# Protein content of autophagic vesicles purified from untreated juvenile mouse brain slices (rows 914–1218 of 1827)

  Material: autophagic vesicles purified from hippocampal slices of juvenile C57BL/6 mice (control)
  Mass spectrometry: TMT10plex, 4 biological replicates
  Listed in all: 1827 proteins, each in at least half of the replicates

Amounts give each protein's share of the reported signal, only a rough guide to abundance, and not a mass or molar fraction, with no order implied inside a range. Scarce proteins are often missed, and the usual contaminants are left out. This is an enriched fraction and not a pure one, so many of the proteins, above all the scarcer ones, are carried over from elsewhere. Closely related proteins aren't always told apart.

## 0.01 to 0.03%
Symbol	Protein name	Annotated in
Abcb10	ATP-binding cassette sub-family B member 10, mitochondrial	mitochondrion
Abcd2	ATP-binding cassette sub-family D member 2	peroxisome
ABHD3	Phospholipase ABHD3	
ABI1	Abl interactor 1	
ABI2	Abl interactor 2	
ABR	Active breakpoint cluster region-related protein	
Acaa2	3-ketoacyl-CoA thiolase, mitochondrial	mitochondrion
ACBD5	Acyl-CoA-binding domain-containing protein 5	
Acot9	Acyl-coenzyme A thioesterase 9, mitochondrial	mitochondrion
ACSS1	Acetyl-coenzyme A synthetase	
ADCK3	Atypical kinase ADCK3, mitochondrial	
ADCYAP1R1	Pituitary adenylate cyclase-activating polypeptide type I receptor	
ADGRL1	Adhesion G protein-coupled receptor L1	
Agpat4	1-acyl-sn-glycerol-3-phosphate acyltransferase delta	endoplasmic reticulum
Ajm1	Apical junction component 1 homolog	apical cell membrane and cell projection
AK4	Adenylate kinase 4, mitochondrial	
Ak5	Adenylate kinase isoenzyme 5	cytoplasm
ANK1	Ankyrin-1	
AP2B1	AP complex subunit beta	
Ap2s1	AP-2 complex subunit sigma	cell membrane and membrane
Arf4	ADP-ribosylation factor 4	Golgi and membrane
Arf5	ADP-ribosylation factor 5	Golgi and cytoplasm
ARL6IP1	ADP-ribosylation factor-like 6 interacting protein 1	
ASPH	Aspartyl/asparaginyl beta-hydroxylase	
Atp13a1	Endoplasmic reticulum transmembrane helix translocase	endoplasmic reticulum
ATP6AP2	Renin receptor	
Atp6v1b2	V-type proton ATPase subunit B, brain isoform	apical cell membrane and melanosome
Atp8a2	Phospholipid-transporting ATPase IB	membrane and Golgi
ATPIF1	ATPase inhibitor, mitochondrial	
AUH	Methylglutaconyl-CoA hydratase, mitochondrial	
Bri3bp	BRI3-binding protein	mitochondrion
Brinp1	BMP/retinoic acid-inducible neural-specific protein 1	cytoplasm
Brk1	Protein BRICK1	cytoplasm and cytoskeleton
BRSK2	Serine/threonine-protein kinase BRSK2	
Ca4	Carbonic anhydrase 4	cell membrane
Cacnb4	Voltage-dependent L-type calcium channel subunit beta-4	
Cacng2	Voltage-dependent calcium channel gamma-2 subunit	membrane and synapse
CADPS	Calcium-dependent secretion activator 1	
CALM1	Calmodulin	
CALR	Calreticulin	
Camk4	Calcium/calmodulin-dependent protein kinase type IV	cytoplasm and nucleus
Capn5	Calpain-5	
CDH10	Cadherin-10	
Cdh11	Cadherin-11	cell membrane
CDIPT	CDP-diacylglycerol--inositol 3-phosphatidyltransferase	
Cdk5	Cyclin-dependent kinase 5	nucleus and cytoplasm
CEP170	Centrosomal protein of 170 kDa	
Cisd2	CDGSH iron-sulfur domain-containing protein 2	endoplasmic reticulum and mitochondrion
Clcn4	H(+)/Cl(-) exchange transporter 4	early endosome membrane and late endosome membrane
CLPX	ATP-dependent Clp protease ATP-binding subunit clpX-like, mitochondrial	
Coa3	Cytochrome c oxidase assembly factor 3 homolog, mitochondrial	mitochondrion
Cox6a1	Cytochrome c oxidase subunit 6A1, mitochondrial	mitochondrion
Cplx1	Complexin-1	cytoplasm and cytosol
Cpt1c	Palmitoyl thioesterase CPT1C	synapse and cell projection
Crtac1	Cartilage acidic protein 1	secreted and extracellular space
Crym	Ketimine reductase mu-crystallin	cytoplasm
CSNK1G1	Casein kinase I isoform gamma-1	
Cxadr	Coxsackievirus and adenovirus receptor homolog	cell membrane and basolateral cell membrane
Cyfip2	Cytoplasmic FMR1-interacting protein 2	cytoplasm and nucleus
Cyrib	CYFIP-related Rac1 interactor B	membrane and mitochondrion
D3Z1N9		
D630045J12Rik	Protein D630045J12Rik	
Ddx5	Probable ATP-dependent RNA helicase DDX5	nucleus and nucleolus
DENR	Density-regulated protein	
Dgki	Diacylglycerol kinase iota	cell projection and axon
DGKZ	Diacylglycerol kinase	
Dhrs7	Dehydrogenase/reductase SDR family member 7	endoplasmic reticulum
Diras1	GTP-binding protein Di-Ras1	cell membrane
Dmac1	Distal membrane-arm assembly complex protein 1	mitochondrion
Dmtn	Dematin	cytoplasm and cytosol
Dnajb14	DnaJ homolog subfamily B member 14	endoplasmic reticulum and nucleus
Dnajb4	DnaJ homolog subfamily B member 4	cytoplasm and cell membrane
DNAJB6	DnaJ homolog subfamily B member 6	
Dnm1l	Dynamin-1-like protein	cytoplasm and cytosol
DST	Dystonin	
Dtd1	D-aminoacyl-tRNA deacylase 1	nucleus and cytoplasm
Eef2	Elongation factor 2	cytoplasm and nucleus
EIF4G1	Eukaryotic translation initiation factor 4 gamma 1	
Elfn2	Protein phosphatase 1 regulatory subunit 29	membrane
Emb	Embigin	cell membrane and synapse
EMC10	ER membrane protein complex subunit 10	
Emc3	ER membrane protein complex subunit 3	endoplasmic reticulum
Emd	Emerin	nucleus
ERC1	ELKS/Rab6-interacting/CAST family member 1	
Erlin1	Erlin-1	endoplasmic reticulum
Fads2	Acyl-CoA 6-desaturase	endoplasmic reticulum
Fahd1	Oxaloacetate tautomerase FAHD1, mitochondrial	mitochondrion and cytoplasm
Faim2	Protein lifeguard 2	cell membrane and membrane raft
Fam210a	Protein FAM210A	membrane and mitochondrion
Fam210b	Protein FAM210B, mitochondrial	mitochondrion
Fech	Ferrochelatase, mitochondrial	mitochondrion
FIS1	Fission 1 (Mitochondrial outer membrane) homolog (Yeast), isoform CRA_c	
Fth1	Ferritin heavy chain	cytoplasm and cytoplasmic vesicle
FYN	Tyrosine-protein kinase	
GABRA3	Gamma-aminobutyric acid receptor subunit alpha-3	
Gabrb1	Gamma-aminobutyric acid receptor subunit beta-1	postsynaptic cell membrane and cell membrane
GABRB3	Gamma-aminobutyric acid receptor subunit beta-3	
Gatd3	Glutamine amidotransferase-like class 1 domain-containing protein 3, mitochondrial	mitochondrion
Gdi1	Rab GDP dissociation inhibitor alpha	cytoplasm and Golgi
Gfer	FAD-linked sulfhydryl oxidase ALR	mitochondrion
Gnal	Guanine nucleotide-binding protein G(olf) subunit alpha	cell membrane
Gnb1	Guanine nucleotide-binding protein G(I)/G(S)/G(T) subunit beta-1	
GNG12	Guanine nucleotide-binding protein subunit gamma	
Gng13	Guanine nucleotide-binding protein G(I)/G(S)/G(O) subunit gamma-13	cell membrane
Gnl1	Guanine nucleotide-binding protein-like 1	
GPHN	Gephyrin	
GRIA4	Glutamate receptor 4	
Grid1	Glutamate receptor ionotropic, delta-1	postsynaptic cell membrane
GSTM1	Glutathione S-transferase Mu 1	
H1-2	Histone H1.2	nucleus and chromosome
H1-3	Histone H1.3	nucleus and chromosome
H1-4	Histone H1.4	nucleus and chromosome
H2ax	Histone H2AX	nucleus and chromosome
Hacd2	Very-long-chain (3R)-3-hydroxyacyl-CoA dehydratase 2	endoplasmic reticulum
Hras	GTPase HRas	cell membrane and Golgi
Iars2	Isoleucine--tRNA ligase, mitochondrial	mitochondrion
Iglon5	IgLON family member 5	secreted
Iqsec3	IQ motif and SEC7 domain-containing protein 3	cytoplasm and postsynaptic density
Itfg1	T-cell immunomodulatory protein	secreted and membrane
Itgb1	Integrin beta-1	cell membrane and cell projection
ITM2C	Integral membrane protein 2C	
KARS	Lysine--tRNA ligase	
Kcnc1	Voltage-gated potassium channel KCNC1	cell membrane and cell projection
KCNC3	Potassium voltage-gated channel subfamily C member 3	
Kgd4	Alpha-ketoglutarate dehydrogenase component 4	mitochondrion
KIDINS220	Protein Kidins220	
KIF1A	Kinesin-like protein KIF1A	
Kif5c	Kinesin heavy chain isoform 5C	cytoplasm and cytoskeleton
KLC1	Kinesin light chain 1	
Kras	GTPase KRas	cell membrane and endomembrane system
KTN1	Kinectin	
LACE1	Lactation elevated protein 1	
Lamp2	Lysosome-associated membrane glycoprotein 2	lysosome and endosome membrane
Lamp5	Lysosome-associated membrane glycoprotein 5	cytoplasmic vesicle membrane and cell membrane
Lass1	Ceramide synthase 1	
LDHA	L-lactate dehydrogenase	
Lmbrd1	Lysosomal cobalamin transport escort protein LMBD1	endoplasmic reticulum and lysosome
Lmbrd2	G-protein coupled receptor-associated protein LMBRD2	cell membrane
Lnpk	Endoplasmic reticulum junction formation protein lunapark	endoplasmic reticulum
Lpcat1	Lysophosphatidylcholine acyltransferase 1	endoplasmic reticulum and Golgi
LPGAT1	Acyl-CoA:lysophosphatidylglycerol acyltransferase 1	
LRRC47	Leucine rich repeat containing 47	
Lrrc8a	Volume-regulated anion channel subunit LRRC8A	cell membrane and lysosome
Map2k1	Dual specificity mitogen-activated protein kinase kinase 1	cytoplasm and cytoskeleton
Map6d1	MAP6 domain-containing protein 1	Golgi and cytoplasm
MARCH5	E3 ubiquitin-protein ligase MARCH5	
MARK2	Serine/threonine-protein kinase MARK2	
Mblac2	Acyl-coenzyme A thioesterase MBLAC2	endoplasmic reticulum and cell membrane
Me3	NADP-dependent malic enzyme, mitochondrial	mitochondrion
MFSD6	Major facilitator superfamily domain-containing protein 6	
MINK1	Misshapen-like kinase 1	
MOG	Myelin-oligodendrocyte glycoprotein	
Mogs	Mannosyl-oligosaccharide glucosidase	endoplasmic reticulum
MPDU1	Mannose-P-dolichol utilization defect 1	
Mras	Ras-related protein M-Ras	cell membrane
Mrpl1	Large ribosomal subunit protein uL1m	mitochondrion
Mrpl10	Large ribosomal subunit protein uL10m	mitochondrion
Mrpl11	Large ribosomal subunit protein uL11m	mitochondrion
Mrpl14	Large ribosomal subunit protein uL14m	mitochondrion
Mrpl20	Large ribosomal subunit protein bL20m	mitochondrion
Mrpl23	Large ribosomal subunit protein uL23m	mitochondrion
Mrpl27	Large ribosomal subunit protein bL27m	mitochondrion
Mrpl3	Large ribosomal subunit protein uL3m	mitochondrion
Mrpl35	Large ribosomal subunit protein bL35m	mitochondrion
Mrpl38	Large ribosomal subunit protein mL38	mitochondrion
Mrpl4	Large ribosomal subunit protein uL4m	mitochondrion
MRPL40	39S ribosomal protein L40, mitochondrial	
Mrps2	Small ribosomal subunit protein uS2m	mitochondrion
MRPS33	28S ribosomal protein S33, mitochondrial	
Mrrf	Ribosome-recycling factor, mitochondrial	mitochondrion
Mrs2	Magnesium transporter MRS2 homolog, mitochondrial	mitochondrion
Mtln	Mitoregulin	mitochondrion
MYH14	Myosin-14	
MYO1B	Unconventional myosin-Ib	
Myo6	Unconventional myosin-VI	Golgi and nucleus
NAP1L4	Nucleosome assembly protein 1-like 4	
Napb	Beta-soluble NSF attachment protein	membrane
Naxd	ATP-dependent (S)-NAD(P)H-hydrate dehydratase	
Ndufa1	NADH dehydrogenase [ubiquinone] 1 alpha subcomplex subunit 1	mitochondrion
Ndufaf3	NADH dehydrogenase [ubiquinone] 1 alpha subcomplex assembly factor 3	nucleus and mitochondrion
Ndufb2	NADH dehydrogenase [ubiquinone] 1 beta subcomplex subunit 2, mitochondrial	mitochondrion
NDUFV3	NADH dehydrogenase [ubiquinone] flavoprotein 3, mitochondrial	
NLGN3	Neuroligin-3	
Nme1nme2	Nucleoside diphosphate kinase	
Npc1	NPC intracellular cholesterol transporter 1	late endosome membrane and lysosome
NPTX1	Neuronal pentraxin 1	
Nrgn	Neurogranin	cytoplasm and synapse
Ntrk2	BDNF/NT-3 growth factors receptor	cell membrane and endosome membrane
Ntrk3	NT-3 growth factor receptor	membrane
Pak1	Serine/threonine-protein kinase PAK 1	
PARL	Rhomboid-like protein	
Pcyox1	Prenylcysteine oxidase 1	lysosome
Pex14	Peroxisomal membrane protein PEX14	peroxisome
Pfn2	Profilin-2	cytoplasm and cytoskeleton
Pgap1	GPI inositol-deacylase	endoplasmic reticulum
Pisd	Phosphatidylserine decarboxylase proenzyme, mitochondrial	
PITPNA	Phosphatidylinositol transfer protein alpha isoform	
PKP4	Plakophilin-4	
PLPPR4	Phospholipid phosphatase-related protein type 4	
Plxnb1	Plexin-B1	cell membrane
Plxnb2	Plexin-B2	cell membrane
Pon2	Serum paraoxonase/arylesterase 2	membrane
Ppib	Peptidyl-prolyl cis-trans isomerase B	endoplasmic reticulum and melanosome
Ppp2r5e	Serine/threonine-protein phosphatase 2A 56 kDa regulatory subunit epsilon isoform	cytoplasm
Prdx1	Peroxiredoxin-1	cytoplasm
PREB	Prolactin regulatory element binding, isoform CRA_b	
Prkar1a	cAMP-dependent protein kinase type I-alpha regulatory subunit	cell membrane
Psd	PH and SEC7 domain-containing protein 1	cell membrane and cell projection
PSMC4	26S protease regulatory subunit 6B	
Psmd3	26S proteasome non-ATPase regulatory subunit 3	
Ptpmt1	Phosphatidylglycerophosphatase and protein-tyrosine phosphatase 1	mitochondrion
PTPRD	Protein tyrosine phosphatase, receptor type, D	
Ptprn2	Receptor-type tyrosine-protein phosphatase N2	cytoplasmic vesicle and secretory vesicle membrane
Ptrh2	Peptidyl-tRNA hydrolase 2, mitochondrial	mitochondrion
Pura	Transcriptional activator protein Pur-alpha	nucleus
RAB4B	RAB4B, member RAS oncogene family	
Rab8b	Ras-related protein Rab-8B	cell membrane and cytoplasmic vesicle
Rabl6	Rab-like protein 6	nucleus and cytoplasm
RAP1A	Ras-related protein Rap-1A	
RAP1B	RAS related protein 1b	
Rap2a	Ras-related protein Rap-2a	midbody and cell projection
RASAL2	Protein Rasal2	
Rcn2	Reticulocalbin-2	endoplasmic reticulum
Reep1	Receptor expression-enhancing protein 1	membrane and mitochondrion
RGS7	Regulator of G-protein-signaling 7	
RHEB	GTP-binding protein Rheb	
Rpl22	Large ribosomal subunit protein eL22	cytoplasm
Rpl23	Large ribosomal subunit protein uL14	cytoplasm
Rpl36a	Large ribosomal subunit protein eL42	cytoplasm
Rps14	Small ribosomal subunit protein uS11	cytoplasm and nucleus
RPS15	40S ribosomal protein S15	
Rps20	Small ribosomal subunit protein uS10	cytoplasm
Rps26	Small ribosomal subunit protein eS26	cytoplasm and cytosol
Rps7	Small ribosomal subunit protein eS7	cytoplasm and cytoskeleton
RUFY3	Protein RUFY3	
RYR3	Ryanodine receptor 3	
S1pr1	Sphingosine 1-phosphate receptor 1	cell membrane and endosome
Sars1	Serine--tRNA ligase, cytoplasmic	cytoplasm and nucleus
SCAMP3	Secretory carrier-associated membrane protein 3	
SCAMP4	Secretory carrier membrane protein 4, isoform CRA_e	
Scn1b	Sodium channel regulatory subunit beta-1	cell membrane and perikaryon
SCN4B	Sodium channel beta4 subunit	
SDHC	Succinate dehydrogenase cytochrome b560 subunit, mitochondrial	
Sdhd	Succinate dehydrogenase [ubiquinone] cytochrome b small subunit, mitochondrial	mitochondrion
Sec62	Translocation protein SEC62	endoplasmic reticulum
SEZ6L	Seizure 6-like protein	
SHISA7	Protein shisa-7	
SIRT2	NAD-dependent protein deacetylase sirtuin-2	
Slc16a1	Monocarboxylate transporter 1	cell membrane and basolateral cell membrane
Slc25a32	Solute carrier family 25 member 32	mitochondrion
SLC25A44	RIKEN cDNA B430110G05, isoform CRA_c	
Slc2a13	Proton myo-inositol cotransporter	cell membrane
Slc39a12	Zinc transporter ZIP12	membrane
SLC39A7	Solute carrier family 39	
SLC6A9	Transporter	
Slc7a8	Large neutral amino acids transporter small subunit 2	cell membrane and basolateral cell membrane
SLC9A1	Sodium/hydrogen exchanger	
Slc9a6	Sodium/hydrogen exchanger 6	endosome membrane and recycling endosome membrane
Slc9a7	Sodium/hydrogen exchanger 7	Golgi and recycling endosome membrane
Smdt1	Essential MCU regulator, mitochondrial	mitochondrion
Snca	Alpha-synuclein	cytoplasm and membrane
Sod1	Superoxide dismutase [Cu-Zn]	cytoplasm and nucleus
SPCS2	Signal peptidase complex subunit 2	
SPCS3	Signal peptidase complex subunit 3	
SPECC1	Cytospin-B	
SSR4	Signal sequence receptor, delta, isoform CRA_b	
Strn	Striatin	cytoplasm and membrane
STX16	Syntaxin-16	
STX6	Syntaxin-6	
Stx8	Syntaxin-8	membrane
STXBP6	Syntaxin-binding protein 6	
SURF4	Surfeit gene 4, isoform CRA_a	
SV2C	Sv2c protein	
SYT3	Synaptotagmin III, isoform CRA_a	
Tapt1	Transmembrane anterior posterior transformation protein 1	cytoplasm and cytoskeleton
Tbc1d10b	TBC1 domain family member 10B	cytoplasm
Them6	Protein THEM6	secreted
TIMM17B	Mitochondrial import inner membrane translocase subunit Tim17-B	
Timm22	Mitochondrial import inner membrane translocase subunit Tim22	mitochondrion
Timmdc1	Complex I assembly factor TIMMDC1, mitochondrial	mitochondrion
TJP1	Tight junction protein ZO-1	
TMED7	Protein Tmed7	
Tmem126a	Transmembrane protein 126A	mitochondrion
TMEM143	Transmembrane protein 143	
Tmem160	Transmembrane protein 160	mitochondrion
Tmem177	Transmembrane protein 177	mitochondrion
TMEM33	Transmembrane protein 33	
Tmem35a	Novel acetylcholine receptor chaperone	peroxisome and cytoplasmic vesicle
TMEM63B	CSC1-like protein 2	
TMEM9B	TMEM9 domain family, member B, isoform CRA_a	
Tmx1	Thioredoxin-related transmembrane protein 1	endoplasmic reticulum and mitochondrion
Trappc5	Trafficking protein particle complex subunit 5	Golgi and endoplasmic reticulum
TRIM3	Tripartite motif-containing protein 3	
Tspan7	Tetraspanin-7	membrane
Tusc3	Dolichyl-diphosphooligosaccharide--protein glycosyltransferase subunit TUSC3	endoplasmic reticulum
Ube2v1	Ubiquitin-conjugating enzyme E2 variant 1	
UQCC2	Ubiquinol-cytochrome-c reductase complex assembly factor 2	
VAMP2	Vesicle-associated membrane protein 2	
Vamp7	Vesicle-associated membrane protein 7	cytoplasmic vesicle and secretory vesicle membrane
Vti1a	Vesicle transport through interaction with t-SNAREs homolog 1A	Golgi
Vti1b	Vesicle transport through interaction with t-SNAREs homolog 1B	early endosome membrane and late endosome membrane
Wasf1	Actin-binding protein WASF1	cytoplasm and cytoskeleton
Wasf3	Actin-binding protein WASF3	cytoplasm and cytoskeleton
Ywhab	14-3-3 protein beta/alpha	cytoplasm and melanosome
Ywhah	14-3-3 protein eta	cytoplasm